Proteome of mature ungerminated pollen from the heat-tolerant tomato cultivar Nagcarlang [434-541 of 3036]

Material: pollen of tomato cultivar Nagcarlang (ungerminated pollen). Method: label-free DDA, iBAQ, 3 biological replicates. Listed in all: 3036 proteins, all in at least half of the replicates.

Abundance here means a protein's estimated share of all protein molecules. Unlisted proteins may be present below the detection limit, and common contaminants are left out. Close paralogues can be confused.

| Rank | Gene or accession | Protein name | Matched species | Share (ppm) | Found in |
| --- | --- | --- | --- | --- | --- |
| 434 | BVC80_8911g12 | Solyc01g091290.4.1 Sec1-like protein (AHRD V3.3 *-* A0A200QIG0_9MAGN) | Macleaya cordata | 410 | 3/3 |
| 435 | T459_15891 | Solyc06g007930.3.1 Cytochrome b5 (AHRD V3.3 *** A0A1U8GY41_CAPAN) | Capsicum annuum | 410 | 3/3 |
| 436 | T459_16875 | Solyc06g060290.4.1 Protein disulfide-isomerase (AHRD V3.3 *** A0A1U8GVQ2_CAPAN) | Capsicum annuum | 410 | 3/3 |
| 437 | Solyc10g076360.1.1PR.1 | Solyc10g076360.1.1 PR.1 |  | 410 | 3/3 |
| 438 | T459_00817 | Solyc08g077180.3.1 Pyruvate kinase (AHRD V3.3 *** A0A1U8GRH5_CAPAN) | Capsicum annuum | 410 | 3/3 |
| 439 | BVC80_1667g68 | Solyc11g012080.2.1 Mitochondrial pyruvate carrier (AHRD V3.3 *** A0A200RBJ0_9MAGN) | Macleaya cordata | 410 | 3/3 |
| 440 | A0A2G2YMS7 | Solyc10g083650.1.1 Peroxiredoxin-2E, chloroplastic (AHRD V3.3 *** A0A2G2YMS7_CAPAN) | Capsicum annuum | 410 | 3/3 |
| 441 | A0A2G3CUV3 | Solyc03g078290.3.1 40S ribosomal protein S18 (AHRD V3.3 *** A0A2G3CUV3_CAPCH) |  | 400 | 3/3 |
| 442 | T459_26271 | Solyc10g081920.2.1 Coatomer subunit beta (AHRD V3.3 *** A0A1U8EI71_CAPAN) | Capsicum annuum | 400 | 3/3 |
| 443 | Solyc09g010630.3.1HSC2-like | Solyc09g010630.3.1 HSC2-like |  | 400 | 3/3 |
| 444 | Solyc07g062970.3.1proteinphosphatase2C | Solyc07g062970.3.1 protein phosphatase 2C |  | 400 | 3/3 |
| 445 | A0A2G3CUD9 | Solyc03g096000.3.1 Clathrin heavy chain (AHRD V3.3 *** A0A2G3CUD9_CAPCH) |  | 400 | 3/3 |
| 446 | CTI12_AA529630 | Solyc09g011240.3.1 NAD(P)-linked oxidoreductase superfamily protein (AHRD V3.3 *** A0A2U1L511_ARTAN) | Artemisia annua | 390 | 3/3 |
| 447 | T459_10712 | Solyc03g118650.3.1 Aldose 1-epimerase (AHRD V3.3 *** A0A2G3A308_CAPAN) | Capsicum annuum | 390 | 3/3 |
| 448 | T459_10564 | Solyc03g117150.3.1 Plasma membrane ATPase (AHRD V3.3 *** A0A2G3A2L5_CAPAN) | Capsicum annuum | 390 | 3/3 |
| 449 | Solyc05g012570.3.1proteinqua.1 | Solyc05g012570.3.1 protein qua.1 |  | 390 | 3/3 |
| 450 | K4BZA6 | Solyc05g018520.3.1 NADH-cytochrome b5 reductase (AHRD V3.3 *** K4BZA6_SOLLC) |  | 390 | 3/3 |
| 451 | TAL | Solyc11g033288.1.1 Transaldolase (AHRD V3.3 *** Q7XJH9_SOLLC) | Solanum lycopersicum | 390 | 3/3 |
| 452 | LOC104237697 | Solyc02g021420.3.1 villin-4-like (AHRD V3.3 *** A0A1U7XDQ7_NICSY) | Nicotiana sylvestris | 390 | 3/3 |
| 453 | CQW23_22133 | Solyc09g073000.3.1 Elongation factor Tu (AHRD V3.3 *** A0A2G2VZZ7_CAPBA) | Capsicum baccatum | 390 | 3/3 |
| 454 | CQW23_18426 | Solyc08g008310.3.1 Long chain acyl-CoA synthetase 2 (AHRD V3.3 *** A0A2G2W2V7_CAPBA) | Capsicum baccatum | 380 | 3/3 |
| 455 | Solyc11g039840.2.1Cytochromeb-.1 | Solyc11g039840.2.1 Cytochrome b-.1 |  | 380 | 3/3 |
| 456 | Solyc02g093900.3.1Cytochrome.1 | Solyc02g093900.3.1 Cytochrome .1 |  | 380 | 3/3 |
| 457 | At1g63220 | Solyc10g018060.2.1 Calcium-dependent lipid-binding (CaLB domain) family protein (AHRD V3.3 *** A8MRD0_ARATH) | Arabidopsis thaliana | 380 | 3/3 |
| 458 | A0A2I0X0J2 | Solyc06g071880.4.1 60S ribosomal protein L17 (AHRD V3.3 *** A0A2I0X0J2_9ASPA) | Dendrobium catenatum | 380 | 3/3 |
| 459 | Solyc08g016750.3.1Pyruvatedehydrogenase. | Solyc08g016750.3.1 Pyruvate dehydrogenase .1 |  | 380 | 3/3 |
| 460 | CQW23_22437 | Solyc03g095840.3.1 Eukaryotic translation initiation factor 2 subunit alpha (AHRD V3.3 *** A0A2G2W0V8_CAPBA) | Capsicum baccatum | 380 | 3/3 |
| 461 | T459_17863 | Solyc06g072120.3.1 40S ribosomal protein SA (AHRD V3.3 *** A0A1U8H4B1_CAPAN) | Capsicum annuum | 380 | 3/3 |
| 462 | Solyc02g063070.3.1tft4 | Solyc02g063070.3.1 tft4 |  | 380 | 3/3 |
| 463 | EUTSA_v10008751mg | Solyc06g074300.4.1 Ribosomal protein (AHRD V3.3 *** V4KXL5_EUTSA) | Eutrema salsugineum | 380 | 3/3 |
| 464 | CQW23_10014 | Solyc04g058070.3.1 UDP-sugar pyrophosphorylase (AHRD V3.3 *** A0A2G2WYE7_CAPBA) | Capsicum baccatum | 370 | 3/3 |
| 465 | Solyc05g056310.3.1T-complexprotein.1 | Solyc05g056310.3.1 T-complex protein.1 |  | 370 | 3/3 |
| 466 | Q8W4V7 | Solyc01g111510.3.1 Ascorbate peroxidase (AHRD V3.3 *** Q8W4V7_CAPAN) | Capsicum annuum | 370 | 3/3 |
| 467 | Solyc10g074500.2.1mitochondrialNAD-depen | Solyc10g074500.2.1 mitochondrial NAD-dependent isocitrate dehydrogenase |  | 370 | 3/3 |
| 468 | T459_20866 | Solyc07g065170.3.1 40S ribosomal protein S8 (AHRD V3.3 *** A0A2G2Z5W1_CAPAN) | Capsicum annuum | 360 | 3/3 |
| 469 | 25502102 | Solyc08g081520.1.1 Plant/F1M20-13 protein (AHRD V3.3 *** A0A072TUL8_MEDTR) | Medicago truncatula | 360 | 3/3 |
| 470 | K4CFM5 | Solyc07g053280.4.1 Ketol-acid reductoisomerase (AHRD V3.3 *** K4CFM5_SOLLC) |  | 360 | 3/3 |
| 471 | BVC80_1837g340 | Solyc03g005740.3.1 Microsomal signal peptidase 12kDa subunit (AHRD V3.3 *** A0A200R462_9MAGN) | Macleaya cordata | 360 | 3/3 |
| 472 | Solyc03g118910.1.1T-complexprotein.1 | Solyc03g118910.1.1 T-complex protein.1 |  | 350 | 3/3 |
| 473 | mMDH | Solyc07g062650.4.1 Malate dehydrogenase (AHRD V3.3 *** Q645N1_SOLLC) | Solanum lycopersicum | 350 | 3/3 |
| 474 | Solyc02g078430.3.1defensin-likeprotein(A | Solyc02g078430.3.1 defensin-like protein (AHRD V3.3 *-* AT4G21720.3) |  | 350 | 3/3 |
| 475 | CTI12_AA295300 | Solyc03g006680.3.1 Adenine nucleotide alpha hydrolases-like superfamily protein (AHRD V3.3 *** A0A2U1N8C2_ARTAN) | Artemisia annua | 350 | 3/3 |
| 476 | T459_06400 | Solyc02g084710.3.1 Thioredoxin (AHRD V3.3 *** A0A1U8FW99_CAPAN) | Capsicum annuum | 350 | 3/3 |
| 477 | Solyc12g014380.3.1glucose-6-phosphateiso | Solyc12g014380.3.1 glucose-6-phosphate isomerase DQ451687 |  | 350 | 3/3 |
| 478 | Solyc04g014760.3.1RhoGDP-dissociationinh | Solyc04g014760.3.1 Rho GDP-dissociation inhibitor.1 |  | 350 | 3/3 |
| 479 | A0A2G3BVT0 | Solyc01g109580.5.1 Adenylyl cyclase-associated protein (AHRD V3.11 *** tr |  | 350 | 3/3 |
| 480 | CQW23_16393 | Solyc07g005600.4.1 Transmembrane 9 superfamily member (AHRD V3.3 *** A0A2G2WAT2_CAPBA) | Capsicum baccatum | 350 | 3/3 |
| 481 | At5g20060 | Solyc12g006870.2.1 Alpha/beta-Hydrolases superfamily protein (AHRD V3.3 *** Q8L9X1_ARATH) | Arabidopsis thaliana | 350 | 3/3 |
| 482 | A0A2G3CUB7 | Solyc03g096360.5.1 60S ribosomal protein L35a-3 (AHRD V3.11 *** tr |  | 350 | 3/3 |
| 483 | A0A1U8HES8 | Solyc01g011000.3.1 Eukaryotic translation initiation factor 5A (AHRD V3.3 *** A0A1U8HES8_CAPAN) | Capsicum annuum | 350 | 3/3 |
| 484 | CQW23_10654 | Solyc04g077040.3.1 Xylulose kinase (AHRD V3.3 *** A0A2G2X084_CAPBA) | Capsicum baccatum | 350 | 3/3 |
| 485 | A0A2G3BNP7 | Solyc12g007170.4.1 Glyoxysomal fatty acid beta-oxidation multifunctional protein MFP-a (AHRD V3.11 *** tr |  | 340 | 3/3 |
| 486 | Solyc01g111450.3.1LEY14339proteasome | Solyc01g111450.3.1 LEY14339 proteasome, alpha subunit |  | 340 | 3/3 |
| 487 | A0A2U1QDH2 | Solyc10g008190.3.1 Nucleic acid-binding, OB-fold (AHRD V3.3 *-* A0A2U1QDH2_ARTAN) | Artemisia annua | 340 | 3/3 |
| 488 | Solyc09g018790.3.1Succinicsemialdehydere | Solyc09g018790.3.1 Succinic semialdehyde reductase isofom1 |  | 340 | 3/3 |
| 489 | Solyc08g008210.3.1vacuolarprotonATPasesu | Solyc08g008210.3.1 vacuolar proton ATPase subunit E |  | 340 | 3/3 |
| 490 | CQW23_10163 | Solyc11g017250.2.1 Dihydrolipoamide acetyltransferase component of pyruvate dehydrogenase complex (AHRD V3.3 *** A0A2G2WYT7_CAPBA) | Capsicum baccatum | 340 | 3/3 |
| 491 | A0A0C5B288 | Solyc00g500302.1.1 ATPase subunit 4 (AHRD V3.3 *** A0A0C5B288_HYONI) | Hyoscyamus niger | 340 | 3/3 |
| 492 | LTPG9 | Non-specific lipid transfer protein GPI-anchored 9 | Arabidopsis thaliana | 340 | 3/3 |
| 493 | CQW23_03316 | Solyc02g063490.3.1 Malate dehydrogenase (AHRD V3.3 *** A0A2G2XBH7_CAPBA) | Capsicum baccatum | 340 | 3/3 |
| 494 | A0A2G3AAA7 | Solyc04g081090.3.1 V-type proton ATPase proteolipid subunit (AHRD V3.3 *** A0A2G3AAA7_CAPAN) | Capsicum annuum | 340 | 3/3 |
| 495 | CQW23_00635 | Solyc08g076990.3.1 Acetylornithine deacetylase (AHRD V3.3 *** A0A2G2XLB1_CAPBA) | Capsicum baccatum | 330 | 3/3 |
| 496 | T459_06029 | Solyc02g081700.1.1 Proteasome subunit alpha type (AHRD V3.3 *** A0A1U8FNG0_CAPAN) | Capsicum annuum | 330 | 3/3 |
| 497 | A5JPK5 | Solyc09g082990.3.1 GDP-mannose-3,5-epimerase (AHRD V3.3 *** A5JPK5_VITVI) | Vitis vinifera | 330 | 3/3 |
| 498 | Solyc05g052150.4.1ATPsynthasesubunitdelt | Solyc05g052150.4.1 ATP synthase subunit delta, mitochondrial (AHRD V3.3 *-* ATP4_IPOBA) |  | 330 | 3/3 |
| 499 | GR1 | Solyc09g091840.4.1 Glutathione reductase (AHRD V3.3 *** A0A2H4ZA20_LYCCN) | Lycium chinense | 330 | 3/3 |
| 500 | Solyc06g072580.3.1Pyruvatedehydrogenase. | Solyc06g072580.3.1 Pyruvate dehydrogenase .1 |  | 330 | 3/3 |
| 501 | A0A2G3CAK1 | Solyc06g073300.1.1 60S ribosomal protein L27 (AHRD V3.3 *** A0A2G3CAK1_CAPCH) |  | 330 | 3/3 |
| 502 | Solyc12g098140.2.1Unknownprotein | Solyc12g098140.2.1 Unknown protein |  | 330 | 3/3 |
| 503 | BVC80_9069g23 | Solyc12g043120.2.1 Heat shock protein 70 family (AHRD V3.3 *** A0A200PNX6_9MAGN) | Macleaya cordata | 330 | 3/3 |
| 504 | A0A1U8FYL3 | Solyc03g019720.5.1 Gamma carbonic anhydrase-like 2, mitochondrial (AHRD V3.11 *** tr | Capsicum annuum | 320 | 3/3 |
| 505 | Solyc06g067940.4.1Cytochromecoxidasesubu | Solyc06g067940.4.1 Cytochrome c oxidase subunit 5b-1, mitochondrial (AHRD V3.3 *** A0A2G3C921_CAPCH) |  | 320 | 3/3 |
| 506 | CFOL_v3_01461 | Solyc08g007940.4.1 LIM domain-containing protein (AHRD V3.3 *** A0A1Q3AQI7_CEPFO) | Cephalotus follicularis | 320 | 3/3 |
| 507 | Solyc12g035710.2.1DUF.1 | Solyc12g035710.2.1 DUF.1 |  | 320 | 3/3 |
| 508 | At3g36659 | Solyc01g059940.2.1 Plant invertase/pectin methylesterase inhibitor superfamily protein (AHRD V3.3 *-* F4JC28_ARATH) | Arabidopsis thaliana | 320 | 3/3 |
| 509 | Solyc11g009080.2.1DAHPsynthase.1 | Solyc11g009080.2.1 DAHP synthase.1 |  | 320 | 3/3 |
| 510 | A0A0A0S3B2 | Solyc10g049620.2.1 Progesterone 5-beta-reductase 4 (AHRD V3.3 *** A0A0A0S3B2_CATRO) | Catharanthus roseus | 320 | 3/3 |
| 511 | A0A1U8GCA8 | Solyc08g082755.1.1 Mitochondrial pyruvate carrier (AHRD V3.3 *** A0A1U8GCA8_CAPAN) | Capsicum annuum | 320 | 3/3 |
| 512 | 34G | Solyc12g057110.2.1 14-3-3 protein (AHRD V3.3 *** P93786_SOLTU) | Solanum lycopersicum | 320 | 3/3 |
| 513 | A0A2G3ARK2 | Solyc00g500260.1.1 Cytochrome b (AHRD V3.3 *-* A0A2G3ARK2_CAPCH) |  | 320 | 3/3 |
| 514 | Solyc06g050570.3.1PR.1 | Solyc06g050570.3.1 PR.1 |  | 320 | 3/3 |
| 515 | A0A2G3BBI0 | Solyc11g069150.3.1 Proteasome subunit beta (AHRD V3.3 *** A0A2G3BBI0_CAPCH) |  | 320 | 3/3 |
| 516 | MAP2A | Solyc06g082090.4.1 Methionine aminopeptidase 2A (AHRD V3.3 *** A0A2I0WVF2_9ASPA) | Dendrobium catenatum | 320 | 3/3 |
| 517 | T459_32274 | Solyc02g078190.3.1 V-type proton ATPase subunit G (AHRD V3.3 *** A0A1U8G030_CAPAN) | Capsicum annuum | 310 | 3/3 |
| 518 | RPA | Solyc06g069180.3.1 Phosphatase 2A regulatory A subunit (AHRD V3.3 *** Q9S7C5_ORYSA) | Oryza sativa | 310 | 3/3 |
| 519 | T459_33318 | Solyc01g098000.3.1 Elongation factor 1-delta (AHRD V3.3 *** A0A2G2XZA6_CAPAN) | Capsicum annuum | 310 | 3/3 |
| 520 | A0A2G3CQF5 | Solyc12g089310.2.1 Tubulin beta chain (AHRD V3.3 *** A0A2G3CQF5_CAPCH) |  | 310 | 3/3 |
| 521 | CQW23_30123 | Solyc02g080810.3.1 Aminomethyltransferase (AHRD V3.3 *** A0A2G2VBG4_CAPBA) | Capsicum baccatum | 310 | 3/3 |
| 522 | Solyc06g069010.3.1LeArc.1 | Solyc06g069010.3.1 LeArc.1 |  | 310 | 3/3 |
| 523 | AXF42_Ash001119 | Solyc11g013860.1.1 GDSL esterase/lipase (AHRD V3.3 *-* A0A2I0AU41_9ASPA) | Apostasia shenzhenica | 310 | 2/3 |
| 524 | CTI12_AA180160 | Solyc12g042500.2.1 Gibberellin-regulated family protein (AHRD V3.3 *** A0A2U1P8W2_ARTAN) | Artemisia annua | 310 | 3/3 |
| 525 | rf2 | Solyc05g005700.4.1 Aldehyde dehydrogenase (AHRD V3.3 *** Q43274_MAIZE) | Zea mays | 300 | 3/3 |
| 526 | eIF5A2 | Solyc12g010060.2.1 Eukaryotic translation initiation factor 5A (AHRD V3.3 *** Q6S021_CAPAN) | Capsicum annuum | 300 | 3/3 |
| 527 | GLOIN_2v1855778 | Solyc11g072880.2.1 Calcium-transporting ATPase (AHRD V3.3 *** U9T0G4_RHIID) | Rhizophagus irregularis | 300 | 3/3 |
| 528 | PPC4 | Solyc04g006970.4.1 Phosphoenolpyruvate carboxylase (AHRD V3.3 *** A6YM33_RICCO) | Ricinus communis | 300 | 3/3 |
| 529 | Solyc02g068130.4.1Mitochondrialimportrec | Solyc02g068130.4.1 Mitochondrial import receptor subunit TOM20 (AHRD V3.3 *** TOM20_SOLTU),Pfam:PF06552 |  | 300 | 3/3 |
| 530 | BVC80_277g21 | Solyc11g073200.2.1 11-S seed storage protein (AHRD V3.3 *** A0A200Q154_9MAGN) | Macleaya cordata | 300 | 3/3 |
| 531 | A0A2G3C5Z8 | Solyc06g035970.3.1 Tubulin beta chain (AHRD V3.3 *** A0A2G3C5Z8_CAPCH) |  | 300 | 3/3 |
| 532 | At3g19340 | Solyc10g007530.2.1 Aminopeptidase (DUF3754) (AHRD V3.3 *** Q8RWC3_ARATH) | Arabidopsis thaliana | 300 | 3/3 |
| 533 | CT0861_04902 | Solyc03g080050.3.1 Stomatin family protein (SPFH domain/Band 7 family protein) (AHRD V3.3 *** A0A166USA6_9PEZI) | Colletotrichum tofieldiae | 300 | 3/3 |
| 534 | Solyc02g085790.3.1T-complexprotein.1 | Solyc02g085790.3.1 T-complex protein.1 |  | 300 | 3/3 |
| 535 | A0A2G2X8M1 | Solyc03g112870.3.1 Phosphoenolpyruvate/phosphate translocator 1, chloroplastic (AHRD V3.3 *** A0A2G2X8M1_CAPBA) | Capsicum baccatum | 300 | 3/3 |
| 536 | A0A2G3C0T2 | Solyc07g054180.5.1 Clathrin light chain (AHRD V3.11 *** tr |  | 290 | 3/3 |
| 537 | LOC107829582 | Solyc06g008120.1.1 mitochondrial import receptor subunit TOM9-2 (AHRD V3.3 *** A0A1S4DGA3_TOBAC) | Nicotiana tabacum | 290 | 3/3 |
| 538 | Q10MS3 | Solyc01g006980.4.1 Malonyl CoA-acyl carrier protein transacylase containing protein, expressed (AHRD V3.3 *** Q10MS3_ORYSJ) | Oryza sativa | 290 | 3/3 |
| 539 | Solyc01g008530.3.1phenylacetaldehyderedu | Solyc01g008530.3.1 phenylacetaldehyde reductase 1 |  | 290 | 3/3 |
| 540 | CTI12_AA433920 | Solyc08g082920.3.1 ORMDL-like protein (AHRD V3.3 *** A0A2U1LZK9_ARTAN) | Artemisia annua | 290 | 3/3 |
| 541 | T459_23141 | Solyc09g013080.3.1 Acetyl-coenzyme A carboxylase carboxyl transferase subunit alpha (AHRD V3.3 *** B5LAS6_CAPAN) | Capsicum annuum | 290 | 3/3 |